A0A0D9S7X1 (Histone deacetylase 1) in Chlorocebus sabaeus

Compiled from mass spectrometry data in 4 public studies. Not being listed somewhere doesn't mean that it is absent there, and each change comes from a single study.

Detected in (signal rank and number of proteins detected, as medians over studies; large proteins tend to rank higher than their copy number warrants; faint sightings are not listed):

• COS-7 cells  rank 1400 of 7900 (1 study)
• Vero E6 cells (Chlorocebus sabaeus with Severe acute respiratory syndrome coronavirus 2)  rank 1100 of 4400 (3 studies, 790 to 1900)
• Vero E6 cells  rank 1400 of 5100 (2 studies, 1200 to 1500)